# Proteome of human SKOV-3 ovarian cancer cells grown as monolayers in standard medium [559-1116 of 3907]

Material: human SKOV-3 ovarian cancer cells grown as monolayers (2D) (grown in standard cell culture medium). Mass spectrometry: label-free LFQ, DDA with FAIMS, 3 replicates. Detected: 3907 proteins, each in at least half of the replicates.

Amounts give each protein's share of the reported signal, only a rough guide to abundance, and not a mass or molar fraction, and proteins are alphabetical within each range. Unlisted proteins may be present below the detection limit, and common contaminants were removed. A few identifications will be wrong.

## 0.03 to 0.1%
ALCAM (CD166 antigen); ASS1 (Argininosuccinate synthase); DCTN2 (Dynactin subunit 2); PGLS (6-phosphogluconolactonase); RBBP7 (Histone-binding protein RBBP7); UBTF (Nucleolar transcription factor 1).

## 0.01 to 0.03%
AARS1 (Alanine--tRNA ligase, cytoplasmic); ABCE1 (ATP-binding cassette sub-family E member 1); ABCF1 (ATP-binding cassette sub-family F member 1); ACAT1 (Acetyl-CoA acetyltransferase, mitochondrial); ACLY (ATP-citrate synthase); ACO2 (Aconitate hydratase, mitochondrial); ACP1 (Low molecular weight phosphotyrosine protein phosphatase); ACTR2 (Actin-related protein 2); ADAM10 (Disintegrin and metalloproteinase domain-containing protein 10); ADAR (Double-stranded RNA-specific adenosine deaminase); ADH5 (Alcohol dehydrogenase class-3); ADSS2 (Adenylosuccinate synthetase isozyme 2); AFDN (Afadin).
AFG3L2 (Mitochondrial inner membrane m-AAA protease component AFG3L2); AGPS (Alkyldihydroxyacetonephosphate synthase, peroxisomal); AGRN (Agrin); AHCYL1 (S-adenosylhomocysteine hydrolase-like protein 1); AIFM1 (Apoptosis-inducing factor 1, mitochondrial); AIMP2 (Aminoacyl tRNA synthase complex-interacting multifunctional protein 2); AK1 (Adenylate kinase isoenzyme 1); AK4 (Adenylate kinase 4, mitochondrial); AKAP13 (A-kinase anchor protein 13); AKR1A1 (Aldo-keto reductase family 1 member A1); AKR1B1 (Aldo-keto reductase family 1 member B1); AKR1C2 (Aldo-keto reductase family 1 member C2); ALDH18A1 (Delta-1-pyrroline-5-carboxylate synthase).
ALDH1B1 (Aldehyde dehydrogenase X, mitochondrial); ALDH7A1 (Alpha-aminoadipic semialdehyde dehydrogenase); ANLN (Anillin); ANP32E (Acidic leucine-rich nuclear phosphoprotein 32 family member E); ANPEP (Aminopeptidase N); ANXA7 (Annexin A7); API5 (Apoptosis inhibitor 5); APRT (Adenine phosphoribosyltransferase); ARCN1 (Coatomer subunit delta); ARHGAP1 (Rho GTPase-activating protein 1); ARHGAP29 (Rho GTPase-activating protein 29); ARPC1B (Actin-related protein 2/3 complex subunit 1B); ARPC3 (Actin-related protein 2/3 complex subunit 3).
ARPC4 (Actin-related protein 2/3 complex subunit 4); ARPC5 (Actin-related protein 2/3 complex subunit 5); ASPH (Aspartyl/asparaginyl beta-hydroxylase); ASRGL1 (Isoaspartyl peptidase/L-asparaginase); ATL3 (Atlastin-3); ATP2A2 (Sarcoplasmic/endoplasmic reticulum calcium ATPase 2); ATP5PF (ATP synthase peripheral stalk subunit F6, mitochondrial); BAG2 (BAG family molecular chaperone regulator 2); BAG3 (BAG family molecular chaperone regulator 3); BAIAP2 (BAR/IMD domain-containing adapter protein 2); BIN1 (Myc box-dependent-interacting protein 1); BLVRA (Biliverdin reductase A); BLVRB (Flavin reductase (NADPH)).
BTF3 (Transcription factor BTF3); BUB3 (Mitotic checkpoint protein BUB3); CAD (Multifunctional protein CAD); CALD1 (Caldesmon); CALM3/CALM2/CALM1 (Calmodulin-3); CAND1 (Cullin-associated NEDD8-dissociated protein 1); CAPN2 (Calpain-2 catalytic subunit); CAPNS1 (Calpain small subunit 1); CAPS (Calcyphosin); CAPZA1 (F-actin-capping protein subunit alpha-1); CAVIN2 (Caveolae-associated protein 2); CBX1 (Chromobox protein homolog 1); CBX5 (Chromobox protein homolog 5).
CCAR1 (Cell division cycle and apoptosis regulator protein 1); CCDC124 (Coiled-coil domain-containing protein 124); CCDC47 (PAT complex subunit CCDC47); CCDC50 (Coiled-coil domain-containing protein 50); CCDC6 (Coiled-coil domain-containing protein 6); CCT4 (T-complex protein 1 subunit delta); CD2AP (CD2-associated protein); CD59 (CD59 glycoprotein); CD70 (CD70 antigen); CDA (Cytidine deaminase); CDC42 (Cell division control protein 42 homolog); CDC42BPB (Serine/threonine-protein kinase MRCK beta); CDC5L (Cell division cycle 5-like protein).
CDK1 (Cyclin-dependent kinase 1); CEP170 (Centrosomal protein of 170 kDa); CES2 (Cocaine esterase); CFL2 (Cofilin-2); CHCHD3 (MICOS complex subunit MIC19); CHERP (Calcium homeostasis endoplasmic reticulum protein); CHMP2A (Charged multivesicular body protein 2a); CHMP4B (Charged multivesicular body protein 4b); CIAPIN1 (Anamorsin); CKAP5 (Cytoskeleton-associated protein 5); CKB (Creatine kinase B-type); CLINT1 (Clathrin interactor 1); CLNS1A (Methylosome subunit pICln).
CMPK1 (UMP-CMP kinase); CNBP (CCHC-type zinc finger nucleic acid binding protein); CNN2 (Calponin-2); CNPY2 (Protein canopy homolog 2); CNPY3 (Protein canopy homolog 3); COL12A1 (Collagen alpha-1(XII) chain); COPA (Coatomer subunit alpha); COPB1 (Coatomer subunit beta); COPB2 (Coatomer subunit beta'); COPE (Coatomer subunit epsilon); COPG1 (Coatomer subunit gamma-1); CORO1B (Coronin-1B); COX5A (Cytochrome c oxidase subunit 5A, mitochondrial).
COX5B (Cytochrome c oxidase subunit 5B, mitochondrial); COX6B1 (Cytochrome c oxidase subunit 6B1); COX6C (Cytochrome c oxidase subunit 6C); CPD (Carboxypeptidase D); CPNE1 (Copine-1); CPNE3 (Copine-3); CPOX (Oxygen-dependent coproporphyrinogen-III oxidase, mitochondrial); CPSF6 (Cleavage and polyadenylation specificity factor subunit 6); CPSF7 (Cleavage and polyadenylation specificity factor subunit 7); CRABP1 (Cellular retinoic acid-binding protein 1); CS (Citrate synthase, mitochondrial); CSDE1 (Cold shock domain-containing protein E1); CSNK2A1/CSNK2A3 (Casein kinase II subunit alpha).
CSNK2B (Casein kinase II subunit beta); CSTB (Cystatin-B); CSTF2T (Cleavage stimulation factor subunit 2 tau variant); CTPS1 (CTP synthase 1); CTSC (Dipeptidyl peptidase 1); CYB5R3 (NADH-cytochrome b5 reductase 3); CYCS (Cytochrome c); DARS1 (Aspartate--tRNA ligase, cytoplasmic); DAZAP1 (DAZ-associated protein 1); DBI (Acyl-CoA-binding protein); DBNL (Drebrin-like protein); DCTN1 (Dynactin subunit 1); DDX19A (ATP-dependent RNA helicase DDX19A).
DDX21 (Nucleolar RNA helicase 2); DDX39B (Spliceosome RNA helicase DDX39B); DDX42 (ATP-dependent RNA helicase DDX42); DDX46 (Probable ATP-dependent RNA helicase DDX46); DECR1 (2,4-dienoyl-CoA reductase [(3E)-enoyl-CoA-producing], mitochondrial); DENR (Density-regulated protein); DFFA (DNA fragmentation factor subunit alpha); DHX15 (ATP-dependent RNA helicase DHX15); DIAPH1 (Protein diaphanous homolog 1); DLST (Dihydrolipoyllysine-residue succinyltransferase component of 2-oxoglutarate dehydrogenase complex, mitochondrial); DNAJA1 (DnaJ homolog subfamily A member 1); DNAJA2 (DnaJ homolog subfamily A member 2); DNAJB1 (DnaJ homolog subfamily B member 1).
DNAJC3 (DnaJ homolog subfamily C member 3); DNAJC9 (DnaJ homolog subfamily C member 9); DNM2 (Dynamin-2); DNMT1 (DNA (cytosine-5)-methyltransferase 1); DNPH1 (5-hydroxymethyl-dUMP N-hydrolase); DPP3 (Dipeptidyl peptidase 3); DPYSL5 (Dihydropyrimidinase-related protein 5); DSG2 (Desmoglein-2); DYNC1I2 (Cytoplasmic dynein 1 intermediate chain 2); DYNC1LI2 (Cytoplasmic dynein 1 light intermediate chain 2); DYNLL1 (Dynein light chain 1, cytoplasmic); EBNA1BP2 (Probable rRNA-processing protein EBP2); ECI1 (Enoyl-CoA delta isomerase 1, mitochondrial).
ECI2 (Enoyl-CoA delta isomerase 2); EDC4 (Enhancer of mRNA-decapping protein 4); EDF1 (Endothelial differentiation-related factor 1); EFTUD2 (116 kDa U5 small nuclear ribonucleoprotein component); EGFR (Epidermal growth factor receptor); EHBP1L1 (EH domain-binding protein 1-like protein 1); EHD1 (EH domain-containing protein 1); EHD2 (EH domain-containing protein 2); EHD4 (EH domain-containing protein 4); EIF1AX/EIF1AY (Eukaryotic translation initiation factor 1A, X-chromosomal); EIF2AK2 (Interferon-induced, double-stranded RNA-activated protein kinase); EIF2S3/EIF2S3B (Eukaryotic translation initiation factor 2 subunit 3); EIF3B (Eukaryotic translation initiation factor 3 subunit B).
EIF3C/EIF3CL (Eukaryotic translation initiation factor 3 subunit C); EIF3D (Eukaryotic translation initiation factor 3 subunit D); EIF3I (Eukaryotic translation initiation factor 3 subunit I); EIF3J (Eukaryotic translation initiation factor 3 subunit J); EIF4E (Eukaryotic translation initiation factor 4E); EIF5B (Eukaryotic translation initiation factor 5B); ELOC (Elongin-C); EMD (Emerin); ENAH (Protein enabled homolog); ENSA (Alpha-endosulfine); EPHA2 (Ephrin type-A receptor 2); ERO1A (ERO1-like protein alpha); ESYT1 (Extended synaptotagmin-1).
ETFA (Electron transfer flavoprotein subunit alpha, mitochondrial); ETFB (Electron transfer flavoprotein subunit beta); ETHE1 (Persulfide dioxygenase ETHE1, mitochondrial); FAM120A (Constitutive coactivator of PPAR-gamma-like protein 1); FAM98B (Protein FAM98B); FDPS (Farnesyl pyrophosphate synthase); FH (Fumarate hydratase, mitochondrial); FKBP4 (Peptidyl-prolyl cis-trans isomerase FKBP4); FKBP9 (Peptidyl-prolyl cis-trans isomerase FKBP9); FXR1 (RNA-binding protein FXR1); GATD3 (Glutamine amidotransferase-like class 1 domain-containing protein 3, mitochondrial); GFPT1 (Glutamine--fructose-6-phosphate aminotransferase [isomerizing] 1); GLG1 (Golgi apparatus protein 1).
GLOD4 (Glyoxalase domain-containing protein 4); GNB1 (Guanine nucleotide-binding protein G(I)/G(S)/G(T) subunit beta-1); GNS (N-acetylglucosamine-6-sulfatase); GOLGA3 (Golgin subfamily A member 3); GOLGB1 (Golgin subfamily B member 1); GORASP2 (Golgi reassembly-stacking protein 2); GOT2 (Aspartate aminotransferase, mitochondrial); GPX1 (Glutathione peroxidase 1); GRB2 (Growth factor receptor-bound protein 2); GRHPR (Glyoxylate reductase/hydroxypyruvate reductase); GRSF1 (G-rich sequence factor 1); GSN (Gelsolin); GSPT1 (Eukaryotic peptide chain release factor GTP-binding subunit ERF3A).
GSR (Glutathione reductase, mitochondrial); GTF2F2 (General transcription factor IIF subunit 2); H1-1 (Histone H1.1); H1-4 (Histone H1.4); HADHA (Trifunctional enzyme subunit alpha, mitochondrial); HCFC1 (Host cell factor 1); HEBP2 (Heme-binding protein 2); HEXIM1 (Protein HEXIM1); HGS (Hepatocyte growth factor-regulated tyrosine kinase substrate); HIBADH (3-hydroxyisobutyrate dehydrogenase, mitochondrial); HK1 (Hexokinase-1); HLA-B (HLA class I histocompatibility antigen, B alpha chain); HLA-C (HLA class I histocompatibility antigen, C alpha chain).
HMGB3 (High mobility group protein B3); HNRNPH2 (Heterogeneous nuclear ribonucleoprotein H2); HOOK3 (Protein Hook homolog 3); HPRT1 (Hypoxanthine-guanine phosphoribosyltransferase); HSD17B4 (Peroxisomal multifunctional enzyme type 2); HSDL2 (Hydroxysteroid dehydrogenase-like protein 2); HSPA2 (Heat shock-related 70 kDa protein 2); HUWE1 (E3 ubiquitin-protein ligase HUWE1); IDH1 (Isocitrate dehydrogenase [NADP] cytoplasmic); IDH2 (Isocitrate dehydrogenase [NADP], mitochondrial); IDH3A (Isocitrate dehydrogenase [NAD] subunit alpha, mitochondrial); IGF2BP2 (Insulin-like growth factor 2 mRNA-binding protein 2); IGF2R (Cation-independent mannose-6-phosphate receptor).
IGFBP7 (Insulin-like growth factor-binding protein 7); IK (Protein Red); IKBIP (Inhibitor of nuclear factor kappa-B kinase-interacting protein); ILK (Scaffold protein ILK); IMPDH2 (Inosine-5'-monophosphate dehydrogenase 2); INF2 (Inverted formin-2); IPO5 (Importin-5); IPO7 (Importin-7); IST1 (IST1 homolog); ITGAV (Integrin alpha-V); JPT1 (Jupiter microtubule associated homolog 1); KANK2 (KN motif and ankyrin repeat domain-containing protein 2); KPNB1 (Importin subunit beta-1).
LAMB3 (Laminin subunit beta-3); LAMC2 (Laminin subunit gamma-2); LETM1 (Mitochondrial proton/calcium exchanger protein); LIMA1 (LIM domain and actin-binding protein 1); LRPAP1 (Alpha-2-macroglobulin receptor-associated protein); LRPPRC (Leucine-rich PPR motif-containing protein, mitochondrial); LRRC47 (Leucine-rich repeat-containing protein 47); LRRC59 (Leucine-rich repeat-containing protein 59); LSM14A (Protein LSM14 homolog A); LTA4H (Leukotriene A-4 hydrolase); LUC7L2 (Putative RNA-binding protein Luc7-like 2); LUZP1 (Leucine zipper protein 1); LYPLA2 (Acyl-protein thioesterase 2).
MACF1 (Microtubule-actin cross-linking factor 1, isoforms 1/2/3/4/5); MACROH2A2 (Core histone macro-H2A.2); MAGED2 (Melanoma-associated antigen D2); MANF (Mesencephalic astrocyte-derived neurotrophic factor); MAP2K1 (Dual specificity mitogen-activated protein kinase kinase 1); MAP7D1 (MAP7 domain-containing protein 1); MAPK1 (Mitogen-activated protein kinase 1); MARS1 (Methionine--tRNA ligase, cytoplasmic); MAT2B (Methionine adenosyltransferase 2 subunit beta); MAVS (Mitochondrial antiviral-signaling protein); MBNL1 (Muscleblind-like protein 1); MCM2 (DNA replication licensing factor MCM2); MCM3 (DNA replication licensing factor MCM3).
MCM4 (DNA replication licensing factor MCM4); MCM7 (DNA replication licensing factor MCM7); MEMO1 (Protein MEMO1); METAP1 (Methionine aminopeptidase 1); METAP2 (Methionine aminopeptidase 2); MEX3D (RNA-binding protein MEX3D); MISP (Mitotic interactor and substrate of PLK1); MPRIP (Myosin phosphatase Rho-interacting protein); MRPL12 (Large ribosomal subunit protein bL12m); MRPL14 (Large ribosomal subunit protein uL14m); MTDH (Protein LYRIC); MTPN (Myotrophin); MYDGF (Myeloid-derived growth factor).
MYH10 (Myosin-10); MYH14 (Myosin-14); MYO1C (Unconventional myosin-Ic); NAA10 (N-alpha-acetyltransferase 10); NAA50 (N-alpha-acetyltransferase 50); NANS (N-acetylneuraminate-9-phosphate synthase); NAP1L1 (Nucleosome assembly protein 1-like 1); NARS1 (Asparagine--tRNA ligase, cytoplasmic); NCEH1 (Neutral cholesterol ester hydrolase 1); NCOA5 (Nuclear receptor coactivator 5); NDRG1 (Protein NDRG1); NDRG3 (Protein NDRG3); NENF (Neudesin).
NHERF1 (Na(+)/H(+) exchange regulatory cofactor NHE-RF1); NHERF2 (Na(+)/H(+) exchange regulatory cofactor NHE-RF2); NIT2 (Omega-amidase NIT2); NMT1 (Glycylpeptide N-tetradecanoyltransferase 1); NOP56 (Nucleolar protein 56); NOP58 (Nucleolar protein 58); NOSIP (Nitric oxide synthase-interacting protein); NPEPPS (Puromycin-sensitive aminopeptidase); NPLOC4 (Nuclear protein localization protein 4 homolog); NQO2 (Ribosyldihydronicotinamide dehydrogenase [quinone]); NUCB2 (Nucleobindin-2); NUCKS1 (Nuclear ubiquitous casein and cyclin-dependent kinase substrate 1); NUDT21 (Cleavage and polyadenylation specificity factor subunit 5).
NUDT5 (ADP-sugar pyrophosphatase); NUFIP2 (FMR1-interacting protein NUFIP2); NUP153 (Nuclear pore complex protein Nup153); NUP214 (Nuclear pore complex protein Nup214); NUP98 (Nuclear pore complex protein Nup98-Nup96); OCIAD1 (OCIA domain-containing protein 1); OCIAD2 (OCIA domain-containing protein 2); OPTN (Optineurin); OTUB1 (Ubiquitin thioesterase OTUB1); PABPC4 (Polyadenylate-binding protein 4); PABPN1 (Polyadenylate-binding protein 2); PACSIN2 (Protein kinase C and casein kinase substrate in neurons protein 2); PACSIN3 (Protein kinase C and casein kinase substrate in neurons protein 3).
PAFAH1B2 (Platelet-activating factor acetylhydrolase IB subunit alpha2); PAFAH1B3 (Platelet-activating factor acetylhydrolase IB subunit alpha1); PAIP1 (Polyadenylate-binding protein-interacting protein 1); PALLD (Palladin); PCNP (PEST proteolytic signal-containing nuclear protein); PDAP1 (28 kDa heat- and acid-stable phosphoprotein); PDCD5 (Programmed cell death protein 5); PDLIM1 (PDZ and LIM domain protein 1); PDXDC1 (Pyridoxal-dependent decarboxylase domain-containing protein 1); PDXK (Pyridoxal kinase); PEA15 (Astrocytic phosphoprotein PEA-15); PES1 (Pescadillo homolog); PFAS (Phosphoribosylformylglycinamidine synthase).
PFDN1 (Prefoldin subunit 1); PFDN2 (Prefoldin subunit 2); PFDN5 (Prefoldin subunit 5); PFDN6 (Prefoldin subunit 6); PFN2 (Profilin-2); PGRMC1 (Membrane-associated progesterone receptor component 1); PHF5A (PHD finger-like domain-containing protein 5A); PHGDH (D-3-phosphoglycerate dehydrogenase); PHPT1 (14 kDa phosphohistidine phosphatase); PIN1 (Peptidyl-prolyl cis-trans isomerase NIMA-interacting 1); PIR (Pirin); PITPNB (Phosphatidylinositol transfer protein beta isoform); PITRM1 (Presequence protease, mitochondrial).
PLPBP (Pyridoxal phosphate homeostasis protein); PNPO (Pyridoxine-5'-phosphate oxidase); PODXL (Podocalyxin); POLDIP3 (Polymerase delta-interacting protein 3); PPA2 (Inorganic pyrophosphatase 2, mitochondrial); PPFIBP1 (Liprin-beta-1); PPID (Peptidyl-prolyl cis-trans isomerase D); PPM1B (Protein phosphatase 1B); PPP1CB (Serine/threonine-protein phosphatase PP1-beta catalytic subunit); PPP1R12A (Protein phosphatase 1 regulatory subunit 12A); PPP1R14B (Protein phosphatase 1 regulatory subunit 14B); PPP2CB/PPP2CA (Serine/threonine-protein phosphatase 2A catalytic subunit beta isoform); PPP4R2 (Serine/threonine-protein phosphatase 4 regulatory subunit 2).
PRDX3 (Thioredoxin-dependent peroxide reductase, mitochondrial); PRKAR1A (cAMP-dependent protein kinase type I-alpha regulatory subunit); PSAT1 (Phosphoserine aminotransferase); PSMA2 (Proteasome subunit alpha type-2); PSMA3 (Proteasome subunit alpha type-3); PSMB6 (Proteasome subunit beta type-6); PSMB7 (Proteasome subunit beta type-7); PSMB8 (Proteasome subunit beta type-8); PSMC2 (26S proteasome regulatory subunit 7); PSMD10 (26S proteasome non-ATPase regulatory subunit 10); PSMD11 (26S proteasome non-ATPase regulatory subunit 11); PSMD3 (26S proteasome non-ATPase regulatory subunit 3); PSMD4 (26S proteasome non-ATPase regulatory subunit 4).
PSMD7 (26S proteasome non-ATPase regulatory subunit 7); PSME2 (Proteasome activator complex subunit 2); PSME3 (Proteasome activator complex subunit 3); PSPC1 (Paraspeckle component 1); PTK7 (Inactive tyrosine-protein kinase 7); PTMS (Parathymosin); PURA (Transcriptional activator protein Pur-alpha); PXN (Paxillin); PYGL (Glycogen phosphorylase, liver form); QARS1 (Glutamine--tRNA ligase); RAB10 (Ras-related protein Rab-10); RAB11B (Ras-related protein Rab-11B); RAB5C (Ras-related protein Rab-5C).
RAB7A (Ras-related protein Rab-7a); RAD50 (DNA repair protein RAD50); RAE1 (mRNA export factor RAE1); RALB (Ras-related protein Ral-B); RANBP1 (Ran-specific GTPase-activating protein); RANBP3 (Ran-binding protein 3); RANGAP1 (Ran GTPase-activating protein 1); RARS1 (Arginine--tRNA ligase, cytoplasmic); RBM12 (RNA-binding protein 12); RBM25 (RNA-binding protein 25); RBM8A (RNA-binding protein 8A); RCC2 (Protein RCC2); RELA (Transcription factor p65).
RNPEP (Aminopeptidase B); RNPS1 (RNA-binding protein with serine-rich domain 1); ROCK2 (Rho-associated protein kinase 2); RPAP3 (RNA polymerase II-associated protein 3); RPL13A/RPL13AP3 (Large ribosomal subunit protein uL13); RPL18A (Large ribosomal subunit protein eL20); RPL26L1 (Ribosomal protein uL24-like); RPL31 (Large ribosomal subunit protein eL31); RPL35 (Large ribosomal subunit protein uL29); RPL36A (Large ribosomal subunit protein eL42); RPL37 (Large ribosomal subunit protein eL37); RPL7 (Large ribosomal subunit protein uL30); RPL9 (Large ribosomal subunit protein uL6).
RPLP0/RPLP0P6 (Large ribosomal subunit protein uL10); RPN1 (Dolichyl-diphosphooligosaccharide--protein glycosyltransferase subunit 1); RPS29 (Small ribosomal subunit protein uS14); RPS3 (Small ribosomal subunit protein uS3); RPS7 (Small ribosomal subunit protein eS7); RPS9 (Small ribosomal subunit protein uS4); RRP1B (Ribosomal RNA processing protein 1 homolog B); RTN4 (Reticulon-4); RUFY1 (RUN and FYVE domain-containing protein 1); RUVBL1 (RuvB-like 1); RUVBL2 (RuvB-like 2); S100A10 (Protein S100-A10); SARS1 (Serine--tRNA ligase, cytoplasmic).
SART1 (U4/U6.U5 tri-snRNP-associated protein 1); SDHA (Succinate dehydrogenase [ubiquinone] flavoprotein subunit, mitochondrial); SDHB (Succinate dehydrogenase [ubiquinone] iron-sulfur subunit, mitochondrial); SEC13 (Protein SEC13 homolog); SEC16A (Protein transport protein Sec16A); SEC22B (Vesicle-trafficking protein SEC22b); SEC31A (Protein transport protein Sec31A); SEPTIN11 (Septin-11); SERPINB6 (Serpin B6); SF1 (Splicing factor 1); SF3A2 (Splicing factor 3A subunit 2); SF3B5 (Splicing factor 3B subunit 5); SH3GLB2 (Endophilin-B2).
SLIRP (SRA stem-loop-interacting RNA-binding protein, mitochondrial); SMAP (Small acidic protein); SMARCC2 (SWI/SNF complex subunit SMARCC2); SMC2 (Structural maintenance of chromosomes protein 2); SMC3 (Structural maintenance of chromosomes protein 3); SMC4 (Structural maintenance of chromosomes protein 4); SND1 (Staphylococcal nuclease domain-containing protein 1); SNRPA1 (U2 small nuclear ribonucleoprotein A'); SNRPD3 (Small nuclear ribonucleoprotein Sm D3); SNRPF (Small nuclear ribonucleoprotein F); SNW1 (SNW domain-containing protein 1); SNX1 (Sorting nexin-1); SNX2 (Sorting nexin-2).
SNX3 (Sorting nexin-3); SNX6 (Sorting nexin-6); SNX9 (Sorting nexin-9); SOD1 (Superoxide dismutase [Cu-Zn]); SON (Protein SON); SPAG9 (C-Jun-amino-terminal kinase-interacting protein 4); SPART (Spartin); SPATS2L (SPATS2-like protein); SQOR (Sulfide:quinone oxidoreductase, mitochondrial); SRP54 (Signal recognition particle subunit SRP54); SRRT (Serrate RNA effector molecule homolog); SRSF6 (Serine/arginine-rich splicing factor 6); SSBP1 (Single-stranded DNA-binding protein, mitochondrial).
SSRP1 (FACT complex subunit SSRP1); STAM (Signal transducing adapter molecule 1); STAT1 (Signal transducer and activator of transcription 1-alpha/beta); STAT3 (Signal transducer and activator of transcription 3); STAU1 (Double-stranded RNA-binding protein Staufen homolog 1); STIM1 (Stromal interaction molecule 1); STK24 (Serine/threonine-protein kinase 24); STRAP (Serine-threonine kinase receptor-associated protein); SUB1 (Activated RNA polymerase II transcriptional coactivator p15); SUCLG1 (Succinate--CoA ligase [ADP/GDP-forming] subunit alpha, mitochondrial); SUGP2 (SURP and G-patch domain-containing protein 2); SUGT1 (Protein SGT1 homolog); SUMO1 (Small ubiquitin-related modifier 1).
SUPT16H (FACT complex subunit SPT16); SWAP70 (Switch-associated protein 70); SYAP1 (Synapse-associated protein 1); SYNM (Synemin); TACC1 (Transforming acidic coiled-coil-containing protein 1); TAF15 (TATA-binding protein-associated factor 2N); TARDBP (TAR DNA-binding protein 43); TARS1 (Threonine--tRNA ligase 1, cytoplasmic); TBCB (Tubulin-folding cofactor B); TCOF1 (Treacle protein); TCP1 (T-complex protein 1 subunit alpha); TES (Testin); TFAM (Transcription factor A, mitochondrial).
TFRC (Transferrin receptor protein 1); TGFB1I1 (Transforming growth factor beta-1-induced transcript 1 protein); TGM2 (Protein-glutamine gamma-glutamyltransferase 2); TMEM263 (Transmembrane protein 263); TMOD3 (Tropomodulin-3); TOMM70 (Mitochondrial import receptor subunit TOM70); TOP2A (DNA topoisomerase 2-alpha); TOR1AIP1 (Torsin-1A-interacting protein 1); TPD52L1 (Tumor protein D53); TPP1 (Tripeptidyl-peptidase 1); TPX2 (Targeting protein for Xklp2); TRIOBP (TRIO and F-actin-binding protein); TRMT10C (tRNA methyltransferase 10 homolog C).
TTC1 (Tetratricopeptide repeat protein 1); TUBB6 (Tubulin beta-6 chain); TXNDC17 (Thioredoxin domain-containing protein 17); U2AF1 (Splicing factor U2AF 35 kDa subunit); U2SURP (U2 snRNP-associated SURP motif-containing protein); UBA6 (Ubiquitin-like modifier-activating enzyme 6); UBAP2L (Ubiquitin-associated protein 2-like); UBE2L3/UBE2L5 (Ubiquitin-conjugating enzyme E2 L3); UBE2M (NEDD8-conjugating enzyme Ubc12); UBE2N (Ubiquitin-conjugating enzyme E2 N); UBE2V1 (Ubiquitin-conjugating enzyme E2 variant 1); UBL5 (Ubiquitin-like protein 5); UBR4 (E3 ubiquitin-protein ligase UBR4).
UCHL5 (Ubiquitin carboxyl-terminal hydrolase isozyme L5); UFC1 (Ubiquitin-fold modifier-conjugating enzyme 1); UFD1 (Ubiquitin recognition factor in ER-associated degradation protein 1); UPF1 (Regulator of nonsense transcripts 1); UQCRB (Cytochrome b-c1 complex subunit 7); UQCRC1 (Cytochrome b-c1 complex subunit 1, mitochondrial); UQCRFS1/UQCRFS1P1 (Cytochrome b-c1 complex subunit Rieske, mitochondrial); USO1 (General vesicular transport factor p115); USP14 (Ubiquitin carboxyl-terminal hydrolase 14); UTRN (Utrophin); VAPB (Vesicle-associated membrane protein-associated protein B/C); VARS1 (Valine--tRNA ligase); VASP (Vasodilator-stimulated phosphoprotein).
VBP1 (Prefoldin subunit 3); VDAC3 (Non-selective voltage-gated ion channel VDAC3); VPS4B (Vacuolar protein sorting-associated protein 4B); VTA1 (Vacuolar protein sorting-associated protein VTA1 homolog); WARS1 (Tryptophan--tRNA ligase, cytoplasmic); YAP1 (Transcriptional coactivator YAP1); YLPM1 (YLP motif-containing protein 1); YTHDF2 (YTH domain-containing family protein 2); YTHDF3 (YTH domain-containing family protein 3); YWHAG (14-3-3 protein gamma); ZC3H14 (Zinc finger CCCH domain-containing protein 14); ZC3H15 (Zinc finger CCCH domain-containing protein 15); ZC3HAV1 (Zinc finger CCCH-type antiviral protein 1).
ZFR (Zinc finger RNA-binding protein); ZNF185 (Zinc finger protein 185); ZNF207 (BUB3-interacting and GLEBS motif-containing protein ZNF207); ZNF326 (DBIRD complex subunit ZNF326); ZNF638 (Zinc finger protein 638); ZNRD2 (Protein ZNRD2).